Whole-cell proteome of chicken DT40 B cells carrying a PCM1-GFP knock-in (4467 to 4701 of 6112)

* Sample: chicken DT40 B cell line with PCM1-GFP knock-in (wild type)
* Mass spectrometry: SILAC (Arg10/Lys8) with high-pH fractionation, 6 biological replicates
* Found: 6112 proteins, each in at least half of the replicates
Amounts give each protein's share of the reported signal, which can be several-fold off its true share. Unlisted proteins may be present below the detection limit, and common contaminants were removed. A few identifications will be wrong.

gene or accession,name,abundance (ppm),found in
MAVS,Uncharacterized protein,4.9,6/6
JMJD8,Uncharacterized protein,4.9,5/6
DFNA5,Uncharacterized protein,4.9,5/6
PHF21A,"Isoform of F1NP02, Uncharacterized protein",4.9,6/6
LCMT2,Uncharacterized protein,4.9,6/6
A0A1D5PBR9,Uncharacterized protein,4.9,5/6
GDPGP1,Uncharacterized protein,4.9,4/6
ITCH,E3 ubiquitin-protein ligase,4.9,6/6
POC1A,"Isoform of A0A1D5P3R0, Uncharacterized protein",4.9,6/6
SLC43A3,Uncharacterized protein,4.9,5/6
B4GALT5,Uncharacterized protein,4.9,6/6
MOB2,Uncharacterized protein,4.9,5/6
R3HDM1,"Isoform of A0A1D5PMR0, Uncharacterized protein",4.9,6/6
F1NT27,Uncharacterized protein,4.9,6/6
KAT2A,Uncharacterized protein,4.8,6/6
UBE2Z,Uncharacterized protein,4.8,6/6
ESCO1,Uncharacterized protein,4.8,5/6
A0A1D5PTA4,"Isoform of A0A1D5PMH4, Uncharacterized protein",4.8,5/6
CD1C,Uncharacterized protein,4.8,6/6
F1N9I9,Uncharacterized protein,4.8,6/6
NFKB2,"Isoform of P98150, Nuclear factor NF-kappa-B p100 subunit",4.8,6/6
SUMF1,Uncharacterized protein,4.8,5/6
MED26,Uncharacterized protein,4.8,6/6
NAT9,Uncharacterized protein,4.8,6/6
MVB12B,Uncharacterized protein,4.8,6/6
SORT1,Uncharacterized protein,4.8,6/6
USP1,Uncharacterized protein,4.8,6/6
UHRF1BP1L,Uncharacterized protein,4.8,5/6
RAD54L2,"Isoform of A0A1D5PDU2, Uncharacterized protein",4.8,6/6
A0A1D5P898,Uncharacterized protein,4.8,6/6
A0A1D5NWD7,Uncharacterized protein,4.8,6/6
TMEM53,Uncharacterized protein,4.8,4/6
F1NKJ7,"Palmitoyl-protein thioesterase ABHD10, mitochondrial",4.8,6/6
ogchi,Alpha-1-acid glycoprotein,4.8,5/6
H9L332,Uncharacterized protein,4.8,6/6
NF1,"Isoform of P35608, Neurofibromin",4.8,6/6
DIP2C,"Isoform of A0A1D5NU09, Uncharacterized protein",4.8,6/6
SUPT7L,Uncharacterized protein,4.8,6/6
Gga.56110,"Methionine--tRNA ligase, mitochondrial",4.7,6/6
CLPTM1L,Lipid scramblase CLPTM1L,4.7,6/6
PPP2R5C,Uncharacterized protein,4.7,6/6
FAM20B,Uncharacterized protein,4.7,5/6
SMPD1,Sphingomyelin phosphodiesterase,4.7,5/6
LLGL1,Uncharacterized protein,4.7,6/6
SENP7,Uncharacterized protein,4.7,6/6
GLT1D1,Uncharacterized protein,4.7,6/6
MMP9,Uncharacterized protein,4.7,6/6
RFXAP,Uncharacterized protein,4.7,6/6
IAH1,Uncharacterized protein,4.7,5/6
ACVR1,Activin receptor type-1,4.7,5/6
GK,"Isoform of A0A1D5NV46, Uncharacterized protein",4.7,6/6
RAB39B,Uncharacterized protein,4.7,6/6
FOCAD,Uncharacterized protein,4.7,6/6
DGCR6,Protein DGCR6,4.7,4/6
A0A1D5P283,Uncharacterized protein,4.7,6/6
A0A1D5P2Q9,Uncharacterized protein,4.7,6/6
LOC107057151,Uncharacterized protein,4.7,6/6
E1C8D6,Uncharacterized protein,4.7,6/6
ELMSAN1,Uncharacterized protein,4.7,6/6
STX18,"Isoform of A0A1L1RPP3, Uncharacterized protein",4.7,6/6
LOC107049045,"Isoform of A0A1D5P1T1, Uncharacterized protein",4.7,5/6
A0A1D5PZW3,"Isoform of A0A1L1RZ67, Uncharacterized protein",4.7,6/6
F1NTL3,Uncharacterized protein,4.7,5/6
CST3,Cystatin,4.7,6/6
F1NF63,Uncharacterized protein,4.7,6/6
ASRGL1,Uncharacterized protein,4.6,6/6
CCNL1,Cyclin-L1,4.6,6/6
TRPS1,"Isoform of A0A1D5PND7, Uncharacterized protein",4.6,6/6
TTC7B,"Isoform of F1NSP1, Uncharacterized protein",4.6,6/6
A0A1D5PZS9,Uncharacterized protein,4.6,6/6
CEP41,Centrosomal protein of 41 kDa,4.6,6/6
LOC101750533,Uncharacterized protein,4.6,6/6
TRAPPC2L,Uncharacterized protein,4.6,4/6
F1P125,Uncharacterized protein,4.6,6/6
AICDA,Uncharacterized protein,4.6,6/6
DYRK1A,"Isoform of A0A1D5NW90, Uncharacterized protein",4.6,6/6
UBE2F,NEDD8-conjugating enzyme UBE2F,4.6,5/6
A0A1D5NZ61,Uncharacterized protein,4.6,4/6
FAR1,Fatty acyl-CoA reductase 1,4.6,5/6
LOC423110,Uncharacterized protein,4.6,6/6
A0A1D5Q028,Uncharacterized protein,4.6,6/6
MYO6,Unconventional myosin-VI,4.6,6/6
TSC22D1,TSC22 domain family protein 1,4.6,6/6
TOLLIP,Toll-interacting protein,4.6,6/6
RWDD4,Uncharacterized protein,4.5,5/6
UCKL1,"Isoform of A0A1D5PBV7, Uridine kinase",4.5,6/6
OSBPL6,"Isoform of F1NF23, Oxysterol-binding protein",4.5,6/6
BMP2K,Uncharacterized protein,4.5,6/6
A0A1D5PSQ2,Uncharacterized protein,4.5,6/6
SPOP,Uncharacterized protein,4.5,5/6
ASPG,Uncharacterized protein,4.5,5/6
ANKRD10,Ankyrin repeat domain-containing protein 10,4.5,6/6
DLG3,Uncharacterized protein,4.5,6/6
MAPK14,Mitogen-activated protein kinase,4.5,6/6
RBMS1,,4.5,6/6
Gga.54563,"Isoform of F1NQM9, Uncharacterized protein",4.5,5/6
SNX20,"Isoform of A0A1D5P565, Uncharacterized protein",4.5,6/6
DGKZ,Diacylglycerol kinase,4.5,6/6
CLEC16A,Uncharacterized protein,4.5,6/6
CBLB,E3 ubiquitin-protein ligase CBL,4.5,6/6
A0A1L1RXR4,Uncharacterized protein,4.5,6/6
CHID1,Uncharacterized protein,4.5,5/6
CDC42,Cell division control protein 42 homolog,4.5,6/6
PPM1L,Uncharacterized protein,4.5,6/6
FAM45A,"Isoform of A0A1L1RZH0, Uncharacterized protein",4.5,6/6
LOC107055989,Ankyrin repeat domain 46,4.5,5/6
NUDT12,Uncharacterized protein,4.5,6/6
EXT2,"Isoform of A0A1D5P6Z3, Uncharacterized protein",4.5,6/6
STK38,Uncharacterized protein,4.5,6/6
ANKZF1,Uncharacterized protein,4.5,5/6
mage,MAGE protein,4.5,6/6
SOAT1,"Isoform of E1BTG6, O-acyltransferase",4.5,6/6
RPP40,Uncharacterized protein,4.5,5/6
TRIM41,RING-type E3 ubiquitin transferase,4.4,6/6
PAN3,PAB-dependent poly(A)-specific ribonuclease subunit PAN3,4.4,6/6
PRKAB2,"Isoform of Q156C7, 5-AMP-activated protein kinase beta-2 non-catalytic subunit transcript variant 1",4.4,6/6
CCP110,"Isoform of F1NHK0, Uncharacterized protein",4.4,6/6
F1NE16,Uncharacterized protein,4.4,6/6
XRCC4,Uncharacterized protein,4.4,6/6
E1BYJ8,Uncharacterized protein,4.4,6/6
DESI1,Uncharacterized protein,4.4,6/6
HPX,Hemopexin,4.4,6/6
TBC1D8B,Uncharacterized protein,4.4,6/6
PAN2,PAN2-PAN3 deadenylation complex catalytic subunit PAN2,4.4,6/6
ERICH1,Uncharacterized protein,4.4,6/6
PRKAG1,"Isoform of A0A1D5PPC7, Uncharacterized protein",4.4,5/6
DNMBP,Uncharacterized protein,4.4,6/6
F1NS62,Uncharacterized protein,4.4,6/6
YIPF1,Protein YIPF,4.4,6/6
LOC100859434,Threonine synthase N-terminal domain-containing protein,4.4,6/6
PRPSAP1,Uncharacterized protein,4.4,6/6
MLF1,"Isoform of A0A1D5PNX1, Uncharacterized protein",4.3,3/6
UBE3C,Uncharacterized protein,4.3,6/6
PIGU,Uncharacterized protein,4.3,5/6
TRERF1,"Isoform of E1C1W0, Uncharacterized protein",4.3,6/6
RNF13,E3 ubiquitin-protein ligase RNF13,4.3,6/6
ABRAXAS1,BRCA1-A complex subunit Abraxas 1,4.3,6/6
ZNF281,Uncharacterized protein,4.3,6/6
A0A1D5PFS6,Uncharacterized protein,4.3,6/6
ING4,Inhibitor of growth protein 4,4.3,5/6
MTMR6,Uncharacterized protein,4.3,5/6
GIT1,"Isoform of A0A1D5PI31, p95-APP1",4.3,6/6
C7H2ORF69,Uncharacterized protein,4.3,6/6
TMEM120A,"Isoform of A0A1L1RTV7, Uncharacterized protein",4.3,6/6
PDP2,Uncharacterized protein,4.3,6/6
RICTOR,Uncharacterized protein,4.3,6/6
A0A1D5PQS9,Uncharacterized protein,4.3,5/6
DOCK9,"Isoform of A0A1D5P0V2, Uncharacterized protein",4.3,6/6
PAK3,Uncharacterized protein,4.3,6/6
E1C3K2,Uncharacterized protein,4.3,4/6
PTPRE,Uncharacterized protein,4.3,6/6
WDR83,Uncharacterized protein,4.3,6/6
A0A1D5PB22,"Isoform of A0A1D5NYM5, Uncharacterized protein",4.3,4/6
STK3,Uncharacterized protein,4.3,6/6
MAPKAPK2,Uncharacterized protein,4.3,5/6
BANK1,Uncharacterized protein,4.3,6/6
LIN9,Uncharacterized protein,4.2,6/6
ZNF131,"Isoform of E1C6B5, Uncharacterized protein",4.2,6/6
F1P0C5,Uncharacterized protein,4.2,5/6
ALMS1,Uncharacterized protein,4.2,6/6
CIR1,Corepressor interacting with RBPJ 1,4.2,4/6
A0A1D5PKB0,Uncharacterized protein,4.2,6/6
CASP1,Caspase,4.2,6/6
CYBA,Cytochrome b-245 light chain,4.2,6/6
A0A1D5PAF2,"Isoform of A0A1D5PKU4, Uncharacterized protein",4.2,4/6
CEP97,Uncharacterized protein,4.2,6/6
C14H16ORF62,"Isoform of F1NY74, Uncharacterized protein",4.2,6/6
RAB9B,Uncharacterized protein,4.2,6/6
MRGBP,Uncharacterized protein,4.2,6/6
ADAT1,tRNA-specific adenosine deaminase 1,4.2,6/6
H2AFY2,"Isoform of A0A1L1RSN9, Core histone macro-H2A",4.2,5/6
AGA,Uncharacterized protein,4.2,5/6
E1C894,Uncharacterized protein,4.2,6/6
TTF1,Transcription termination factor 1,4.2,6/6
PGGT1B,Uncharacterized protein,4.2,6/6
A0A1D5PHW2,Uncharacterized protein,4.2,6/6
RNASEL,Uncharacterized protein,4.2,6/6
UVRAG,Uncharacterized protein,4.2,5/6
RPAP2,Uncharacterized protein,4.2,6/6
CENPL,Centromere protein L,4.1,5/6
LOC107052850,Uncharacterized protein,4.1,6/6
SOCS6,Suppressor of cytokine signaling 6,4.1,4/6
HS2ST1,Heparan sulfate 2-O-sulfotransferase 1,4.1,6/6
A0A1D5PSZ1,Uncharacterized protein,4.1,6/6
CLIP2,Uncharacterized protein,4.1,6/6
A0A1D5PQ13,Uncharacterized protein,4.1,6/6
RAD51AP1,RAD51-associated protein 1,4.1,6/6
BBS7,Uncharacterized protein,4.1,6/6
LOC424430,Uncharacterized protein,4.1,6/6
MRPL51,Large ribosomal subunit protein mL51,4.1,6/6
NEDD9,Uncharacterized protein,4.1,6/6
LRP8,Low-density lipoprotein receptor-related protein 8,4.1,4/6
GPATCH2L,Uncharacterized protein,4.1,6/6
KCTD15,"Isoform of E1BVH8, KCTD15 transcript variant 2",4.1,5/6
GTF3C5,Uncharacterized protein,4.1,5/6
ANXA4,Annexin,4.1,6/6
DHTKD1,Uncharacterized protein,4,6/6
ARHGAP12,"Isoform of F1NB60, Uncharacterized protein",4,6/6
SIRT7,Uncharacterized protein,4,6/6
MED6,"Isoform of A0A1D5PWN0, Mediator of RNA polymerase II transcription subunit 6",4,6/6
SPECC1L,Cytospin-A,4,6/6
ABCA2,"Isoform of A0A1D5PBV3, Uncharacterized protein",4,6/6
UBXN6,Uncharacterized protein,4,6/6
CRCP,Uncharacterized protein,4,6/6
TMEM199,Uncharacterized protein,4,6/6
HEMK1,Uncharacterized protein,4,4/6
CTTNBP2NL,"Isoform of R4GHM1, Uncharacterized protein",4,6/6
MROH1,Uncharacterized protein,4,6/6
LOC107050697,Uncharacterized protein,4,5/6
IDI1,"Isoform of F1NZX3, Uncharacterized protein",4,5/6
MAGI3,"Membrane-associated guanylate kinase, WW and PDZ domain-containing protein 3",4,6/6
RNF25,Uncharacterized protein,4,5/6
ACP5,Uncharacterized protein,4,6/6
TAF4B,Uncharacterized protein,3.9,6/6
CDC37L1,"Isoform of F1NH83, Uncharacterized protein",3.9,5/6
FOXRED1,Uncharacterized protein,3.9,6/6
SNUPN,Snurportin-1,3.9,5/6
TYSND1,Uncharacterized protein,3.9,5/6
A0A1D5PN47,Uncharacterized protein,3.9,5/6
SNRNP48,Uncharacterized protein,3.9,6/6
SPRTN,Uncharacterized protein,3.9,4/6
A0A1L1RN04,Uncharacterized protein,3.9,6/6
SH2B2,Uncharacterized protein,3.9,6/6
E1C7C4,Uncharacterized protein,3.9,6/6
TTC7A,Uncharacterized protein,3.9,6/6
F1P4C7,Uncharacterized protein,3.9,6/6
A0A1D5P033,"Isoform of A0A1D5PE76, Uncharacterized protein",3.9,6/6
ARHGAP29,"Isoform of R4GJE2, Uncharacterized protein",3.9,6/6
DYNC2H1,Uncharacterized protein,3.9,6/6
KIF13A,Uncharacterized protein,3.9,5/6
CUX2,Homeobox protein cut-like,3.9,3/6
MRPS18A,Uncharacterized protein,3.9,6/6
PSMD10,"Isoform of F1P1R3, Uncharacterized protein",3.9,5/6
ADHFE1,Uncharacterized protein,3.9,6/6
SPRY2,Protein sprouty homolog 2,3.9,6/6